# Protein content of whole spleen from naive and LCMV clone 13-infected female C57BL/6 mice (rows 1–317 of 5392)

Whole spleens were collected from adult female C57BL/6 mice that were either naive or infected with lymphocytic choriomeningitis virus (LCMV) clone 13. This strain establishes a chronic infection and drives prolonged immune activation. The profile pools animals sampled 1, 8 and 28 weeks after infection with age-matched controls. The spleen represents a secondary lymphoid organ.

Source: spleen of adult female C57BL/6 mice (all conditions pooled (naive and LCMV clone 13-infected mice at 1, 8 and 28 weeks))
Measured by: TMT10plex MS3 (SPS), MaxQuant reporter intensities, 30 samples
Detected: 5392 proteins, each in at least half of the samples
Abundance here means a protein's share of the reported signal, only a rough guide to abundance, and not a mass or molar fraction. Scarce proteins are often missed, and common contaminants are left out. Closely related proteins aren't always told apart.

Rank	Gene	Protein name	Amount (%)	Found in
1	Hba	Hemoglobin subunit alpha	4.3	30/30
2	Actb	Actin, cytoplasmic 1	4.2	30/30
3	Hbb-b1/Hbb-b2	Hemoglobin subunit beta-1	2.9	30/30
4	Alb	Albumin	1.9	30/30
5	Myh9	Myosin-9	1.8	30/30
6	H4c1	Histone H4	1.6	30/30
7	H1-2	Histone H1.2	1.3	30/30
8	Pfn1	Profilin-1	0.86	30/30
9	H3c2	Histone H3.2	0.73	30/30
10	Flna	Filamin-A	0.73	30/30
11	Vim	Vimentin	0.72	30/30
12	H3c1	Histone H3.1	0.69	30/30
13	Msn	Moesin	0.65	30/30
14	Lcp1	Plastin-2	0.63	30/30
15	Tln1	Talin-1	0.6	30/30
16	Actn1	Alpha-actinin-1	0.56	30/30
17	Hspa8	Heat shock cognate 71 kDa protein	0.55	30/30
18	Cfl1	Cofilin-1	0.53	30/30
19	Eef1a1	Elongation factor 1-alpha 1	0.5	30/30
20	Hspa5	Endoplasmic reticulum chaperone BiP	0.48	30/30
21	Eno1	Alpha-enolase	0.47	30/30
22	Hsp90ab1	Heat shock protein HSP 90-beta	0.44	30/30
23	Hsp90b1	Endoplasmin	0.38	30/30
24	Tkt	Transketolase	0.35	30/30
25	Acta2/Actg2	Actin, aortic smooth muscle	0.34	20/30
26	Hist1h2ap/Hist1h2ao/Hist1h2an/…	Histone H2A type 1-P	0.34	30/30
27	Eef2	Elongation factor 2	0.33	30/30
28	Tpm3	Tropomyosin alpha-3 chain	0.33	30/30
29	Calr	Calreticulin	0.32	30/30
30	Coro1a	Coronin-1A	0.32	30/30
31	Myh11	Myosin-11	0.31	30/30
32	Iqgap1	Ras GTPase-activating-like protein IQGAP1	0.31	30/30
33	H3-3a/H3-5	Histone H3.3	0.3	30/30
34	Pkm	Pyruvate kinase PKM	0.29	30/30
35	Anxa6	Annexin A6	0.29	30/30
36	Cltc	Clathrin heavy chain 1	0.29	30/30
37	Vcp	Transitional endoplasmic reticulum ATPase	0.28	30/30
38	Gapdh	Glyceraldehyde-3-phosphate dehydrogenase	0.28	30/30
39	Atp5f1a	ATP synthase F(1) complex subunit alpha, mitochondrial	0.27	30/30
40	Ppia	Peptidyl-prolyl cis-trans isomerase A	0.26	30/30
41	Cap1	Adenylyl cyclase-associated protein 1	0.26	30/30
42	Tf	Serotransferrin	0.26	30/30
43	Lmnb1	Lamin-B1	0.25	30/30
44	Vcl	Vinculin	0.25	30/30
45	Atp5f1b	ATP synthase F(1) complex catalytic subunit beta, mitochondrial	0.25	30/30
46	Ldha	L-lactate dehydrogenase A chain	0.25	30/30
47	Pdia4	Protein disulfide-isomerase A4	0.25	30/30
48	H1-5	Histone H1.5	0.25	30/30
49	Dync1h1	Cytoplasmic dynein 1 heavy chain 1	0.24	30/30
50	P4hb	Protein disulfide-isomerase	0.24	30/30
51	Pdia3	Protein disulfide-isomerase A3	0.24	30/30
52	Ncl	Nucleolin	0.24	30/30
53	Ywhaz	14-3-3 protein zeta/delta	0.23	30/30
54	Gdi2	Rab GDP dissociation inhibitor beta	0.21	30/30
55	Hmgb1	High mobility group protein B1	0.21	30/30
56	Hnrnpu	Heterogeneous nuclear ribonucleoprotein U	0.2	30/30
57	Uba1	Ubiquitin-like modifier-activating enzyme 1	0.2	30/30
58	Actn4	Alpha-actinin-4	0.2	30/30
59	Sptan1	Spectrin alpha chain, non-erythrocytic 1	0.2	30/30
60	Hnrnpa2b1	Heterogeneous nuclear ribonucleoproteins A2/B1	0.2	30/30
61	H1-4	Histone H1.4	0.19	30/30
62	Taldo1	Transaldolase	0.19	30/30
63	Anxa5	Annexin A5	0.18	30/30
64	Sptbn1	Spectrin beta chain, non-erythrocytic 1	0.18	30/30
65	Ptpn6	Tyrosine-protein phosphatase non-receptor type 6	0.18	30/30
66	Cotl1	Coactosin-like protein	0.18	30/30
67	Mdh1	Malate dehydrogenase, cytoplasmic	0.18	30/30
68	Slc25a5	ADP/ATP translocase 2	0.17	30/30
69	Hnrnpk	Heterogeneous nuclear ribonucleoprotein K	0.17	30/30
70	Cct2	T-complex protein 1 subunit beta	0.17	30/30
71	Tubb4b	Tubulin beta-4B chain	0.16	30/30
72	Myl6	Myosin light polypeptide 6	0.16	30/30
73	Ftl1	Ferritin light chain 1	0.16	30/30
74	Rps13	Small ribosomal subunit protein uS15	0.16	30/30
75	Hspd1	60 kDa heat shock protein, mitochondrial	0.16	30/30
76	Lmna	Prelamin-A/C	0.16	30/30
77	Samhd1	Deoxynucleoside triphosphate triphosphohydrolase SAMHD1	0.15	30/30
78	Plec	Plectin	0.15	30/30
79	Rps27a/Uba52/Ubb/…	Ubiquitin-ribosomal protein eS31 fusion protein	0.15	30/30
80	Hspa4	Heat shock 70 kDa protein 4	0.15	30/30
81	Ahcy	Adenosylhomocysteinase	0.15	30/30
82	Prdx2	Peroxiredoxin-2	0.15	30/30
83	Rps3	Small ribosomal subunit protein uS3	0.15	30/30
84	Arhgdib	Rho GDP-dissociation inhibitor 2	0.15	30/30
85	Hnrnpd	Heterogeneous nuclear ribonucleoprotein D0	0.14	30/30
86	Rplp0	Large ribosomal subunit protein uL10	0.14	30/30
87	Pgk1	Phosphoglycerate kinase 1	0.14	30/30
88	Mdh2	Malate dehydrogenase, mitochondrial	0.14	30/30
89	Lta4h	Leukotriene A-4 hydrolase	0.14	30/30
90	Aldh2	Aldehyde dehydrogenase, mitochondrial	0.14	30/30
91	Hmgb2	High mobility group protein B2	0.14	30/30
92	Got2	Aspartate aminotransferase, mitochondrial	0.14	30/30
93	Arpc2	Actin-related protein 2/3 complex subunit 2	0.14	30/30
94	Anxa2	Annexin A2	0.14	30/30
95	Rps3a	Small ribosomal subunit protein eS1	0.14	30/30
96	Actr3	Actin-related protein 3	0.14	30/30
97	Eef1g	Elongation factor 1-gamma	0.14	30/30
98	Rps2	Small ribosomal subunit protein uS5	0.14	30/30
99	Prdx1	Peroxiredoxin-1	0.14	30/30
100	Tuba1c	Tubulin alpha-1C chain	0.13	30/30
101	Ptprc	Receptor-type tyrosine-protein phosphatase C	0.13	30/30
102	Aldoa	Fructose-bisphosphate aldolase A	0.13	30/30
103	Tuba1b	Tubulin alpha-1B chain	0.13	30/30
104	Chil3	Chitinase-like protein 3	0.13	30/30
105	Cdc42	Cell division control protein 42 homolog	0.13	30/30
106	Sod1	Superoxide dismutase [Cu-Zn]	0.13	30/30
107	Serpinb1a	Leukocyte elastase inhibitor A	0.13	30/30
108	Cct8	T-complex protein 1 subunit theta	0.13	30/30
109	Hnrnpf	Heterogeneous nuclear ribonucleoprotein F	0.13	30/30
110	Fermt3	Fermitin family homolog 3	0.13	30/30
111	Des	Desmin	0.13	30/30
112	Pzp	Pregnancy zone protein	0.13	30/30
113	Rpl4	Large ribosomal subunit protein uL4	0.13	30/30
114	Ywhae	14-3-3 protein epsilon	0.12	30/30
115	Canx	Calnexin	0.12	30/30
116	Rpl23a	Large ribosomal subunit protein uL23	0.12	30/30
117	Gsn	Gelsolin	0.12	30/30
118	Calm3/Calm2/Calm1	Calmodulin-3	0.12	30/30
119	Rpl13	Large ribosomal subunit protein eL13	0.12	30/30
120	C3	Complement C3	0.12	30/30
121	Eif4a1	Eukaryotic initiation factor 4A-I	0.12	30/30
122	Macroh2a1	Core histone macro-H2A.1	0.12	30/30
123	Stat1	Signal transducer and activator of transcription 1	0.12	30/30
124	Rpl6	Large ribosomal subunit protein eL6	0.11	30/30
125	Stip1	Stress-induced-phosphoprotein 1	0.11	30/30
126	Thbs1	Thrombospondin-1	0.11	30/30
127	Serpina1b	Alpha-1-antitrypsin 1-2	0.11	30/30
128	Hsp90aa1	Heat shock protein HSP 90-alpha	0.11	30/30
129	Tubb5	Tubulin beta-5 chain	0.11	30/30
130	Rps6	Small ribosomal subunit protein eS6	0.11	30/30
131	Ctsd	Cathepsin D	0.11	30/30
132	Nme2	Nucleoside diphosphate kinase B	0.11	30/30
133	Glud1	Glutamate dehydrogenase 1, mitochondrial	0.11	30/30
134	Slc4a1	Band 3 anion transport protein	0.11	30/30
135	Wdr1	WD repeat-containing protein 1	0.11	30/30
136	Npm1	Nucleophosmin	0.11	30/30
137	Rps17	Small ribosomal subunit protein eS17	0.11	30/30
138	Capzb	F-actin-capping protein subunit beta	0.11	30/30
139	Cbx3	Chromobox protein homolog 3	0.11	30/30
140	Rpl7	Large ribosomal subunit protein uL30	0.1	30/30
141	Gpi	Glucose-6-phosphate isomerase	0.1	30/30
142	Spta1	Spectrin alpha chain, erythrocytic 1	0.1	30/30
143	Fth1	Ferritin heavy chain	0.1	30/30
144	Rab1a	Ras-related protein Rab-1A	0.1	30/30
145	Top2b	DNA topoisomerase 2-beta	0.099	30/30
146	Ca2	Carbonic anhydrase 2	0.099	30/30
147	Ezr	Ezrin	0.098	30/30
148	Vars1	Valine--tRNA ligase	0.098	30/30
149	Myl12b	Myosin regulatory light chain 12B	0.098	30/30
150	Ighm	Immunoglobulin heavy constant mu	0.098	30/30
151	Sfpq	Splicing factor, proline- and glutamine-rich	0.097	30/30
152	Rps7	Small ribosomal subunit protein eS7	0.097	30/30
153	Hspa9	Stress-70 protein, mitochondrial	0.096	30/30
154	Tufm	Elongation factor Tu, mitochondrial	0.096	30/30
155	Cct3	T-complex protein 1 subunit gamma	0.096	30/30
156	Cndp2	Cytosolic non-specific dipeptidase	0.095	30/30
157	Hnrnpab	Heterogeneous nuclear ribonucleoprotein A/B	0.095	30/30
158	Tagln	Transgelin	0.095	30/30
159	Hcls1	Hematopoietic lineage cell-specific protein	0.095	30/30
160	Ran/Rasl2-9	GTP-binding nuclear protein Ran	0.094	30/30
161	Prdx6	Peroxiredoxin-6	0.094	30/30
162	Actr2	Actin-related protein 2	0.093	30/30
163	Arhgdia	Rho GDP-dissociation inhibitor 1	0.091	30/30
164	Col14a1	Collagen alpha-1(XIV) chain	0.091	30/30
165	Snd1	Staphylococcal nuclease domain-containing protein 1	0.09	30/30
166	Akr1b1	Aldo-keto reductase family 1 member B1	0.09	30/30
167	Cct5	T-complex protein 1 subunit epsilon	0.09	30/30
168	Ctsb	Cathepsin B	0.089	30/30
169	Set	Protein SET	0.089	30/30
170	Sptb	Spectrin beta chain, erythrocytic	0.089	30/30
171	Psme1	Proteasome activator complex subunit 1	0.089	30/30
172	Aco2	Aconitate hydratase, mitochondrial	0.089	30/30
173	Eif5a/Eif5a2	Eukaryotic translation initiation factor 5A-1	0.089	30/30
174	Rpl3	Large ribosomal subunit protein uL3	0.089	30/30
175	Hnrnpa3	Heterogeneous nuclear ribonucleoprotein A3	0.087	30/30
176	Ddx21	Nucleolar RNA helicase 2	0.087	30/30
177	Fbl	rRNA 2'-O-methyltransferase fibrillarin	0.087	30/30
178	Ddx5	Probable ATP-dependent RNA helicase DDX5	0.087	30/30
179	Hnrnpm	Heterogeneous nuclear ribonucleoprotein M	0.087	30/30
180	Rrbp1	Ribosome-binding protein 1	0.086	30/30
181	Snrnp200	U5 small nuclear ribonucleoprotein 200 kDa helicase	0.086	30/30
182	Anp32a	Acidic leucine-rich nuclear phosphoprotein 32 family member A	0.085	30/30
183	Rps4x	Small ribosomal subunit protein eS4	0.085	30/30
184	Hspe1	10 kDa heat shock protein, mitochondrial	0.085	30/30
185	Tgm2	Protein-glutamine gamma-glutamyltransferase 2	0.084	30/30
186	Prpf8	Pre-mRNA-processing-splicing factor 8	0.083	30/30
187	Pgam1	Phosphoglycerate mutase 1	0.083	30/30
188	Pgd	6-phosphogluconate dehydrogenase, decarboxylating	0.083	30/30
189	Fasn	Fatty acid synthase	0.083	30/30
190	Sub1	Activated RNA polymerase II transcriptional coactivator p15	0.082	30/30
191	Esyt1	Extended synaptotagmin-1	0.082	30/30
192	Hadha	Trifunctional enzyme subunit alpha, mitochondrial	0.082	30/30
193	Anxa1	Annexin A1	0.082	30/30
194	Nme1	Nucleoside diphosphate kinase A	0.081	30/30
195	Ssb	Lupus La protein homolog	0.081	30/30
196	Ppp2r1a	Serine/threonine-protein phosphatase 2A 65 kDa regulatory subunit A alpha isoform	0.081	30/30
197	Rpl5	Large ribosomal subunit protein uL18	0.081	30/30
198	Rpl7a	Large ribosomal subunit protein eL8	0.081	30/30
199	Gimap4	GTPase IMAP family member 4	0.08	30/30
200	Dpysl2	Dihydropyrimidinase-related protein 2	0.08	30/30
201	H2-D1	H-2 class I histocompatibility antigen, D-B alpha chain	0.08	30/30
202	H1-1	Histone H1.1	0.08	30/30
203	Tuba1a/Tuba3a	Tubulin alpha-1A chain	0.08	30/30
204	Parp1	Poly [ADP-ribose] polymerase 1	0.08	30/30
205	Lbr	Delta(14)-sterol reductase LBR	0.079	30/30
206	Blvrb	Flavin reductase (NADPH)	0.079	30/30
207	Arf1	ADP-ribosylation factor 1	0.078	20/30
208	Txn	Thioredoxin	0.078	30/30
209	Tagln2	Transgelin-2	0.078	30/30
210	Rpl13a	Large ribosomal subunit protein uL13	0.077	30/30
211	Tpi1	Triosephosphate isomerase	0.077	30/30
212	Col6a1	Collagen alpha-1(VI) chain	0.077	30/30
213	Cand1	Cullin-associated NEDD8-dissociated protein 1	0.076	30/30
214	Ddx39b	Spliceosome RNA helicase Ddx39b	0.076	30/30
215	Rpn1	Dolichyl-diphosphooligosaccharide--protein glycosyltransferase subunit 1	0.076	30/30
216	Ltf	Lactotransferrin	0.075	30/30
217	Hyou1	Hypoxia up-regulated protein 1	0.075	30/30
218	Lgals1	Galectin-1	0.075	30/30
219	Rap1b	Ras-related protein Rap-1b	0.075	30/30
220	Hdlbp	Vigilin	0.075	30/30
221	Dars1	Aspartate--tRNA ligase, cytoplasmic	0.075	30/30
222	Copa	Coatomer subunit alpha	0.074	30/30
223	Ppib	Peptidyl-prolyl cis-trans isomerase B	0.072	30/30
224	Eprs1	Bifunctional glutamate/proline--tRNA ligase	0.072	30/30
225	Ctsc	Dipeptidyl peptidase 1	0.072	30/30
226	Tardbp	TAR DNA-binding protein 43	0.072	30/30
227	Mthfd1	C-1-tetrahydrofolate synthase, cytoplasmic	0.072	30/30
228	H2ac20/Hist2h2aa1	Histone H2A type 2-C	0.071	30/30
229	Rpl10/Rpl10l	Large ribosomal subunit protein uL16	0.071	30/30
230	Numa1	Nuclear mitotic apparatus protein 1	0.071	30/30
231	Nop58	Nucleolar protein 58	0.071	30/30
232	Dock2	Dedicator of cytokinesis protein 2	0.071	30/30
233	Fgb	Fibrinogen beta chain	0.07	30/30
234	Nono	Non-POU domain-containing octamer-binding protein	0.07	30/30
235	Atp1a1	Sodium/potassium-transporting ATPase subunit alpha-1	0.069	30/30
236	Eif3a	Eukaryotic translation initiation factor 3 subunit A	0.068	30/30
237	Pdcd6ip	Programmed cell death 6-interacting protein	0.068	30/30
238	Srsf1	Serine/arginine-rich splicing factor 1	0.068	30/30
239	Smc3	Structural maintenance of chromosomes protein 3	0.068	30/30
240	Cct7	T-complex protein 1 subunit eta	0.068	30/30
241	Fn1	Fibronectin	0.068	30/30
242	Tcp1	T-complex protein 1 subunit alpha	0.067	30/30
243	Serpinb6	Serpin B6	0.066	30/30
244	Epb41l2	Band 4.1-like protein 2	0.066	30/30
245	Pygb	Glycogen phosphorylase, brain form	0.066	30/30
246	Tpm1	Tropomyosin alpha-1 chain	0.066	30/30
247	Rac1/Rac3	Ras-related C3 botulinum toxin substrate 1	0.066	30/30
248	Tpm4	Tropomyosin alpha-4 chain	0.066	30/30
249	Rpl17	Large ribosomal subunit protein uL22	0.066	30/30
250	Immt	MICOS complex subunit Mic60	0.065	30/30
251	Idh1	Isocitrate dehydrogenase [NADP] cytoplasmic	0.065	30/30
252	Tpr	Nucleoprotein TPR	0.065	30/30
253	Rps18	Small ribosomal subunit protein uS13	0.065	30/30
254	Rps16	Small ribosomal subunit protein uS9	0.065	30/30
255	Ube2l3	Ubiquitin-conjugating enzyme E2 L3	0.065	30/30
256	Rpl10a	Large ribosomal subunit protein uL1	0.065	30/30
257	Ckb	Creatine kinase B-type	0.064	30/30
258	Atp2a2	Sarcoplasmic/endoplasmic reticulum calcium ATPase 2	0.064	30/30
259	Smc1a	Structural maintenance of chromosomes protein 1A	0.064	30/30
260	Rps20	Small ribosomal subunit protein uS10	0.064	30/30
261	Ptbp1	Polypyrimidine tract-binding protein 1	0.063	30/30
262	Hnrnpl	Heterogeneous nuclear ribonucleoprotein L	0.063	30/30
263	Arpc1b	Actin-related protein 2/3 complex subunit 1B	0.063	30/30
264	Rpl31	Large ribosomal subunit protein eL31	0.063	30/30
265	Fus	RNA-binding protein FUS	0.062	30/30
266	Clic1	Chloride intracellular channel protein 1	0.062	30/30
267	Coch	Cochlin	0.062	30/30
268	Lars2	Probable leucine--tRNA ligase, mitochondrial	0.061	30/30
269	Cyb5r3	NADH-cytochrome b5 reductase 3	0.061	30/30
270	Syncrip	Heterogeneous nuclear ribonucleoprotein Q	0.061	30/30
271	Dstn	Destrin	0.061	30/30
272	Mylk	Myosin light chain kinase, smooth muscle	0.061	30/30
273	Hp1bp3	Heterochromatin protein 1-binding protein 3	0.061	30/30
274	Flnb	Filamin-B	0.061	30/30
275	Dhx9	ATP-dependent RNA helicase A	0.06	30/30
276	Ogdh	2-oxoglutarate dehydrogenase complex component E1	0.06	30/30
277	Hnrnpa0	Heterogeneous nuclear ribonucleoprotein A0	0.06	30/30
278	Hspg2	Basement membrane-specific heparan sulfate proteoglycan core protein	0.06	30/30
279	Fgg	Fibrinogen gamma chain	0.059	30/30
280	Copb1	Coatomer subunit beta	0.059	30/30
281	Ephx1	Epoxide hydrolase 1	0.059	30/30
282	Ehd1	EH domain-containing protein 1	0.059	30/30
283	H2ax	Histone H2AX	0.059	30/30
284	Cat	Catalase	0.058	30/30
285	Fga	Fibrinogen alpha chain	0.058	30/30
286	Coro1b	Coronin-1B	0.058	30/30
287	Nsf	Vesicle-fusing ATPase	0.057	30/30
288	Tmed10	Transmembrane emp24 domain-containing protein 10	0.057	30/30
289	Lsp1	Lymphocyte-specific protein 1	0.057	30/30
290	Bcap31	B-cell receptor-associated protein 31	0.057	30/30
291	Psmd2	26S proteasome non-ATPase regulatory subunit 2	0.057	30/30
292	Acly	ATP-citrate synthase	0.057	30/30
293	Nop56	Nucleolar protein 56	0.056	30/30
294	Rpl18a	Large ribosomal subunit protein eL20	0.056	30/30
295	Hnrnpc	Heterogeneous nuclear ribonucleoproteins C1/C2	0.056	30/30
296	Atic	Bifunctional purine biosynthesis protein ATIC	0.056	30/30
297	Selenbp1/Selenbp2	Methanethiol oxidase	0.056	30/30
298	Hnrnpul2	Heterogeneous nuclear ribonucleoprotein U-like protein 2	0.056	30/30
299	Xpo1	Exportin-1	0.056	30/30
300	H2az2/H2az1	Histone H2A.V	0.056	30/30
301	Lyn	Tyrosine-protein kinase Lyn	0.056	30/30
302	Col12a1	Collagen alpha-1(XII) chain	0.055	30/30
303	H1-0	Histone H1.0	0.055	30/30
304	Uggt1	UDP-glucose:glycoprotein glucosyltransferase 1	0.055	30/30
305	Ap1b1	AP-1 complex subunit beta-1	0.055	30/30
306	Khsrp	Far upstream element-binding protein 2	0.055	30/30
307	Rpl11	Large ribosomal subunit protein uL5	0.055	30/30
308	Fh	Fumarate hydratase, mitochondrial	0.055	30/30
309	Apoa1	Apolipoprotein A-I	0.054	30/30
310	Atp5f1c	ATP synthase F(1) complex subunit gamma, mitochondrial	0.054	30/30
311	Tcof1	Treacle protein	0.054	30/30
312	Lum	Lumican	0.054	30/30
313	Coro1c	Coronin-1C	0.054	30/30
314	Cct4	T-complex protein 1 subunit delta	0.053	30/30
315	Copb2	Coatomer subunit beta'	0.053	30/30
316	Pyhin1/Ifi214	Pyrin and HIN domain-containing protein 1	0.053	30/30
317	Serbp1	SERPINE1 mRNA-binding protein 1	0.053	30/30

Hemoglobin chains lead the list because the spleen holds and filters large amounts of red blood cells. Leukocyte cytoskeletal proteins such as plastin-2 (Lcp1), coronin-1A, moesin and profilin-1 rank high, consistent with lymphocyte-rich tissue. Smooth muscle myosin-11 and smooth muscle actin probably come from the capsule, trabeculae and vessel walls.